## GTF2E2 (Transcription initiation factor IIE subunit beta), Homo sapiens (entries 1 to 233 of 467)

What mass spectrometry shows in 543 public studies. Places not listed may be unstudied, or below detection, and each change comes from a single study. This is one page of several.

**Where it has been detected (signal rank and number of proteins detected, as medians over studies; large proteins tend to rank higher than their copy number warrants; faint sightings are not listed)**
* A549-ACE2 cells (Homo sapiens with Severe acute respiratory syndrome-related coronavirus) | rank 460 of 5700 (1 study)
* ovarian clear cell carcinoma cells | rank 850 of 6100 (1 study)
* RC-K8 cells | rank 1000 of 7800 (1 study)
* JJN-3 cells | rank 1200 of 8400 (1 study)
* GSC456 glioblastoma stem cells | rank 1200 of 7000 (1 study)
* LNCaP AI cells | rank 1200 of 6700 (1 study)
* NCI-H929 cells | rank 1400 of 8500 (1 study)
* T-ALL cells | rank 1400 of 7500 (1 study)
* OV81.2 cells | rank 1400 of 7200 (1 study)
* K029A cells | rank 1300 of 6600 (1 study)
* RD cells (Homo sapiens with Enterovirus A71) | rank 870 of 2600 (1 study)
* cancer cell lines | rank 1400 of 6900 (2 studies, 1100 to 1800)
* VL-17A cells | rank 1400 of 6100 (1 study)
* GP2d cells | rank 1400 of 6200 (1 study)
* A549 cells (Homo sapiens with Simian adenovirus Y25 with Severe acute respiratory syndrome coronavirus 2) | rank 1500 of 6400 (1 study)
* HLE-B3 cells | rank 1300 of 4600 (1 study)
* mammary epithelial and breast cancer cell lines | rank 1300 of 4300 (1 study)
* BT-549 cells | rank 1700 of 7200 (2 studies, 1600 to 1900)
* HaCaT cells (Homo sapiens with Human alphaherpesvirus 1) | rank 1600 of 5800 (1 study)
* MCF7 and T47D cells | rank 1800 of 7400 (1 study)
* OCI-Ly1 cells | rank 1900 of 7900 (1 study)
* renal proximal tubular epithelial cells (Homo sapiens with BK polyomavirus) | rank 1900 of 7500 (1 study)
* renal proximal tubular epithelial cells | rank 1900 of 7500 (1 study)
* A549-ACE2 cells | rank 1600 of 5700 (3 studies, 500 to 3200)
* urothelial cells | rank 1900 of 7500 (1 study)
* urothelial cells (Homo sapiens with BK polyomavirus) | rank 1900 of 7500 (1 study)
* NALM-6 cells | rank 2000 of 8100 (1 study)
* A549-ACE2 cells (Homo sapiens with Severe acute respiratory syndrome coronavirus 2) | rank 1700 of 5700 (3 studies, 490 to 3300)
* MDA-MB-436 cells | rank 950 of 1600 (1 study)
* MD55A3 cells | rank 2100 of 7700 (1 study)
* UM-UC-3 cells | rank 1700 of 5200 (1 study)
* KYSE-270 cells | rank 2200 of 8300 (1 study)
* MelJuSo cells | rank 2000 of 6700 (1 study)
* KM12L4a cells | rank 1800 of 5600 (1 study)
* MEL202 R625G-DEG cells | rank 2200 of 7900 (1 study)
* HEK293T cells (Homo sapiens with Severe acute respiratory syndrome coronavirus 2) | rank 1800 of 5200 (1 study)
* Ishikawa cells | rank 1800 of 5400 (2 studies, 1400 to 2200)
* KCNR cells | rank 2300 of 8700 (1 study)
* A549-hACE2 cells | rank 2000 of 6700 (1 study)
* prostate tumor orthograft (Homo sapiens with Mus musculus) | rank 1300 of 2700 (1 study)
* melanoma cells | rank 2100 of 7400 (1 study)
* A549-hACE2 cells (Homo sapiens with Severe acute respiratory syndrome coronavirus 2) | rank 2000 of 6700 (1 study)
* pancreatic duct-like organoids | rank 1800 of 5000 (2 studies, 560 to 3000)
* LM2 cells | rank 2200 of 7400 (1 study)
* fibroblasts (Homo sapiens with Murine respirovirus) | rank 2200 of 7300 (1 study)
* osteosarcoma cells | rank 2100 of 7100 (1 study)
* luminal progenitor cells | rank 1900 of 5800 (1 study)
* hESC-derived organoids | rank 2200 of 7200 (1 study)
* RKO cells | rank 2100 of 7000 (5 studies, 650 to 2900)
* MAST109 cells | rank 2400 of 8700 (1 study)
* ME-1 cells | rank 1900 of 5800 (1 study)
* lymphoma cell lines | rank 2500 of 9100 (1 study)
* OECM-1 cells | rank 2100 of 6700 (1 study)
* T2 cells | rank 1800 of 4700 (1 study)
* induced pluripotent stem cells | rank 2300 of 7700 (15 studies, middle half 1900 to 3000)
* 1BR3-hTERT cells | rank 2200 of 7400 (1 study)
* ChiPS4 cells | rank 1600 of 3900 (1 study)
* Huh7 cells (Homo sapiens with MERS coronavirus) | rank 2200 of 6900 (1 study)
* kidney tubular epithelial cells | rank 2500 of 9200 (1 study)
* A549 cells | rank 2200 of 6700 (22 studies, middle half 1800 to 2700)
* AMO-1 cells | rank 1900 of 5300 (1 study)
* U1 cells (Homo sapiens with Human immunodeficiency virus 1) | rank 2100 of 6400 (1 study)
* TEX cells | rank 2200 of 6800 (1 study)
* Huh7 cells (Homo sapiens with SARS coronavirus) | rank 2200 of 6500 (1 study)
* giant cell tumor of bone cells | rank 2300 of 7000 (1 study)
* SU.86.86 cells | rank 2400 of 7900 (1 study)
* SeAx cells | rank 1600 of 3500 (1 study)
* SK-MEL-147 cells | rank 2500 of 8000 (1 study)
* trophectoderm-like cells | rank 2600 of 8600 (1 study)
* KM12 cells | rank 2100 of 5500 (2 studies, 820 to 3300)
* MOLT-4 cells | rank 2100 of 5600 (2 studies, 1800 to 2300)
* iPS cells | rank 1700 of 3800 (4 studies, 1500 to 4000)
* mesangial cells | rank 2300 of 6800 (1 study)
* pluripotent stem cells | rank 2100 of 5600 (1 study)
* Ramos cells | rank 2100 of 5500 (4 studies, 1900 to 2900)
* HAP1 cells | rank 2400 of 7100 (9 studies, middle half 1500 to 2700)
* Jurkat cells | rank 2300 of 6500 (14 studies, middle half 1900 to 2700)
* TIG-3 cells | rank 2300 of 6700 (1 study)
* glioblastoma cells | rank 2500 of 7200 (1 study)
* Ewing sarcoma xenograft tumors (Homo sapiens with Mus musculus) | rank 2200 of 5600 (1 study)
* KBM-7 cells | rank 2500 of 7500 (1 study)
* COR-L24 cells | rank 2700 of 8500 (1 study)
* Mast97 cells | rank 2700 of 8700 (1 study)
* OV231 cells | rank 2500 of 7200 (1 study)
* glioma stem cells | rank 2500 of 7000 (3 studies, 2400 to 4000)
* A549 cells (Homo sapiens with Influenza A virus) | rank 2500 of 7100 (4 studies, 1800 to 2800)
* iPSC-derived neuronal cells | rank 2600 of 7600 (1 study)
* A549 cells (Homo sapiens with Severe acute respiratory syndrome coronavirus 2) | rank 2000 of 4500 (3 studies, 1900 to 2300)
* bone marrow mesenchymal stem cells | rank 2500 of 7100 (1 study)
* DAOY cells | rank 2300 of 5900 (2 studies, 1400 to 3200)
* double-positive cells | rank 2300 of 5800 (1 study)
* 2-cell embryo | rank 2400 of 6100 (1 study)
* neurons | rank 2300 of 5800 (1 study)
* SU-DIPGXIII cells | rank 1600 of 2600 (1 study)
* fibroblasts (Homo sapiens with Human betaherpesvirus 5) | rank 2500 of 6900 (1 study)
* OKF6/TERT1 cells | rank 2000 of 4100 (1 study)
* OCI-AML5 cells | rank 2400 of 5900 (1 study)
* Caco-2 cells (Homo sapiens with Severe acute respiratory syndrome coronavirus 2) | rank 2200 of 5200 (3 studies, 2200 to 3400)
* SEM cells | rank 2800 of 8100 (1 study)
* A549 cells (Homo sapiens with Influenza B virus) | rank 2300 of 5300 (1 study)
* embryonic stem cells | rank 2800 of 8100 (4 studies, 1000 to 3600)
* SK-MEL-28 cells | rank 3200 of 11000 (1 study)
* SNU-C5 cells (Homo sapiens with Escherichia coli) | rank 3000 of 9100 (1 study)
* T47D cells | rank 2500 of 6200 (2 studies, 2400 to 2500)
* NT2-D1 cells | rank 2200 of 4800 (1 study)
* SNU-C5 cells | rank 2800 of 8000 (1 study)
* SD-1 cells | rank 2400 of 5700 (1 study)
* tumor | rank 2500 of 6200 (1 study)
* colorectal cancer organoids | rank 2600 of 6300 (2 studies, 2500 to 2600)
* U937 cells | rank 2400 of 5400 (6 studies, 1800 to 2600)
* U2OS cells | rank 2600 of 6600 (13 studies, middle half 2400 to 2800)
* OCI-AML2 cells | rank 2400 of 5200 (2 studies, 2100 to 2600)
* LNCaP cells | rank 2500 of 6100 (6 studies, 1800 to 3600)
* 22Rv1 cells | rank 2400 of 5600 (6 studies, 2000 to 4000)
* HCT116 cells | rank 2500 of 5700 (26 studies, middle half 2000 to 3000)
* RS4;11 cells | rank 2500 of 5800 (1 study)
* SK-N-SH cells (Homo sapiens with Severe acute respiratory syndrome coronavirus 2) | rank 2200 of 4600 (1 study)
* PSN1 cells | rank 3100 of 8900 (1 study)
* EBC-1 cells | rank 2300 of 5000 (2 studies, 1600 to 3100)
* H1975 cells | rank 1800 of 3000 (1 study)
* NCI-H1568 cells | rank 2800 of 7200 (1 study)
* neural progenitor cells | rank 2700 of 6500 (4 studies, 1100 to 3400)
* SQ20B cells | rank 1900 of 3200 (1 study)
* A431 cells | rank 2600 of 6200 (2 studies, 2300 to 3000)
* SK-MEL-2 cells | rank 3000 of 8000 (1 study)
* MV4-11 cells | rank 2700 of 6300 (6 studies, 1800 to 4600)
* NCI-H1975 cells | rank 3000 of 7900 (1 study)
* A549 cells (Homo sapiens with Human adenovirus C serotype 5) | rank 2500 of 5600 (1 study)
* PL-21 cells | rank 2600 of 5700 (1 study)
* leukemic stem/progenitor cells | rank 3000 of 7800 (1 study)
* hTERT RPE-1 cells | rank 2900 of 7100 (3 studies, 1900 to 5900)
* MIA PaCa-2 cells | rank 2700 of 6100 (8 studies, middle half 2300 to 2800)
* SIG-M5 cells | rank 2600 of 5800 (1 study)
* telencephalic organoids | rank 2600 of 5900 (1 study)
* A2780 cells | rank 2900 of 7300 (3 studies, 900 to 3700)
* SKM-1 cells | rank 2600 of 6000 (1 study)
* keratinocytes | rank 2400 of 4900 (1 study)
* AML cells | rank 2700 of 6200 (2 studies, 1600 to 3700)
* SK-N-BE(2) cells | rank 2800 of 6600 (2 studies, 2600 to 3000)
* MDA-MB-231 cells | rank 2800 of 6600 (11 studies, middle half 2300 to 3300)
* DLD-1 cells | rank 3000 of 7800 (4 studies, 2500 to 4300)
* HEL92.1.7 cells | rank 2600 of 5800 (1 study)
* DKFZ-BT40 cells | rank 2600 of 5600 (1 study)
* BeWo b30 cells | rank 2200 of 4000 (1 study)
* BLM cells | rank 3000 of 7700 (1 study)
* Huh7 cells (Homo sapiens with Severe acute respiratory syndrome coronavirus 2) | rank 2700 of 5900 (2 studies, 2000 to 3300)
* SKOV3-IP1 cells | rank 2800 of 6300 (1 study)
* NB4 cells | rank 2400 of 4900 (2 studies, 2100 to 2800)
* T24 cells | rank 3100 of 7700 (2 studies, 1600 to 4500)
* HPAF-II cells | rank 2500 of 4900 (1 study)
* MDA-MB-231-LM2 cells | rank 2600 of 5600 (1 study)
* pleura | rank 2600 of 5500 (1 study)
* EOL-1 cells | rank 2700 of 5900 (1 study)
* ARPE-19 cells | rank 3200 of 8300 (1 study)
* HL-60 cells | rank 2700 of 5700 (3 studies, 1800 to 4000)
* A-498 cells | rank 3000 of 7400 (1 study)
* iPSC-derived neurons | rank 3200 of 8100 (3 studies, 2800 to 5700)
* SET-2 cells | rank 2700 of 5900 (1 study)
* testis | rank 2700 of 5700 (1 study)
* MCF-7 cells | rank 3000 of 7000 (16 studies, middle half 2400 to 3300)
* pericytes (Homo sapiens with Severe acute respiratory syndrome coronavirus 2) | rank 2900 of 6500 (1 study)
* 293T cells | rank 3100 of 7600 (1 study)
* mobilized peripheral blood CD34+ cells | rank 3300 of 8300 (1 study)
* AC16 cells (Homo sapiens with Severe acute respiratory syndrome coronavirus 2) | rank 2400 of 4400 (1 study)
* OCI-AML3 cells | rank 2600 of 5200 (2 studies, 2400 to 2700)
* WM239A cells | rank 3000 of 7200 (1 study)
* mesenchymal stem cells | rank 3000 of 6900 (2 studies, 2100 to 3800)
* HFFF2 cells (Homo sapiens with Human betaherpesvirus 5) | rank 3000 of 6800 (1 study)
* MM6 cells | rank 2800 of 5900 (1 study)
* 293T cells (Homo sapiens with Severe acute respiratory syndrome coronavirus 2) | rank 3100 of 7600 (1 study)
* SCC61 cells | rank 2100 of 3300 (1 study)
* K562 cells | rank 3000 of 7000 (17 studies, middle half 2600 to 3400)
* stem cell-derived cerebral organoids | rank 2700 of 5600 (1 study)
* iPSC-derived myoblasts | rank 2700 of 5700 (1 study)
* iPSC-derived macrophages | rank 3500 of 9100 (1 study)
* OE33 cells | rank 2500 of 4600 (2 studies, 1600 to 3300)
* pericytes (Homo sapiens with Human immunodeficiency virus 1 with Severe acute respiratory syndrome coronavirus 2) | rank 2900 of 6500 (1 study)
* cultured breast cell line | rank 3000 of 6900 (1 study)
* SH-SY5Y cells | rank 3300 of 8000 (10 studies, middle half 2900 to 3400)
* cancer-associated fibroblasts | rank 3000 of 6700 (2 studies, 2600 to 3400)
* PEO1 cells | rank 2900 of 6300 (1 study)
* MDA-MB-468 cells | rank 3000 of 6700 (3 studies, 2500 to 3200)
* Hs 578T cells | rank 2800 of 5800 (1 study)
* stem cell-derived islets | rank 2500 of 4700 (1 study)
* OVCAR-3 cells | rank 3500 of 8700 (2 studies, 2600 to 4300)
* BT-20 cells | rank 3400 of 8100 (1 study)
* A375 cells | rank 2900 of 6100 (9 studies, middle half 2500 to 3600)
* BE(2)-C cells | rank 3200 of 7400 (1 study)
* JSQ-3 cells | rank 2100 of 3300 (1 study)
* LS180 cells | rank 3900 of 11000 (1 study)
* KMS-34 cells | rank 2600 of 4700 (1 study)
* HaCaT cells | rank 3400 of 8400 (3 studies, 1600 to 5000)
* osteoblasts | rank 3200 of 7100 (1 study)
* prostate cancer cells | rank 3500 of 8400 (2 studies, 2900 to 4000)
* HFFF-TERT fibroblasts (Homo sapiens with Human betaherpesvirus 5) | rank 3300 of 7800 (1 study)
* fibroblasts | rank 3200 of 7300 (3 studies, 2200 to 4900)
* Mono-Mac-6 cells | rank 2900 of 6000 (1 study)
* MM.1S cells | rank 3000 of 6400 (6 studies, 2300 to 4700)
* MOLM-13 cells | rank 3300 of 7600 (2 studies, 2800 to 3800)
* low-grade serous ovarian carcinoma cell lines | rank 2800 of 5500 (1 study)
* UT-7 cells | rank 2900 of 5900 (1 study)
* SK-N-BE(2) cells (Homo sapiens with Human alphaherpesvirus 3) | rank 2900 of 5600 (1 study)
* DU145 cells | rank 3000 of 6200 (2 studies, 2100 to 3900)
* iPSC-derived cardiac cells | rank 3200 of 6800 (1 study)
* pancreatic cancer cell lines | rank 2300 of 3500 (1 study)
* SW480 cells | rank 3200 of 6900 (7 studies, 1300 to 4500)
* PLB-985 cells | rank 3000 of 5900 (1 study)
* KG-1a cells | rank 3000 of 6000 (1 study)
* HSMM-C3 cells | rank 2500 of 4100 (1 study)
* SUM159PT cells | rank 2900 of 5600 (4 studies, 2300 to 3700)
* LS1034 cells | rank 3500 of 7900 (1 study)
* gastric cancer cell lines | rank 3400 of 7500 (1 study)
* blastocyst | rank 3000 of 5800 (1 study)
* HepG2 cells | rank 3300 of 7200 (15 studies, middle half 2800 to 3700)
* 1321N1 cells | rank 4100 of 11000 (1 study)
* NB1 cells | rank 3600 of 8300 (2 studies, 3300 to 4000)
* HK-2 cells (Homo sapiens with Severe acute respiratory syndrome coronavirus 2) | rank 2600 of 4300 (1 study)
* Kasumi-1 cells | rank 2900 of 5200 (2 studies, 2500 to 3300)
* SK-OV-3 cells | rank 2600 of 4400 (2 studies, 2000 to 3300)
* RD cells | rank 3500 of 7700 (2 studies, 2900 to 4100)
* OPM-2 cells | rank 3600 of 8100 (1 study)
* cervical squamous cell carcinoma cells | rank 3200 of 6300 (1 study)
* naive pluripotent stem cells | rank 2600 of 4300 (1 study)
* SaOS-2 cells | rank 3400 of 7000 (1 study)
* embryoid bodies | rank 3400 of 7200 (1 study)
* BT-474 cells | rank 3500 of 7700 (2 studies, 2700 to 4400)
* cerebral organoids | rank 3300 of 6800 (3 studies, 3300 to 4600)
* cultured cancer cells | rank 3700 of 8300 (1 study)
* dermal microvascular endothelial cells | rank 3300 of 6700 (2 studies, 3100 to 3500)
* H9 embryonic stem cells | rank 2700 of 4600 (1 study)
* astrocytes (Homo sapiens with Severe acute respiratory syndrome coronavirus 2) | rank 3000 of 5600 (1 study)
* T cells | rank 2700 of 4400 (3 studies, 2600 to 3500)
* Caco-2 cells | rank 3100 of 5800 (2 studies, 2900 to 3400)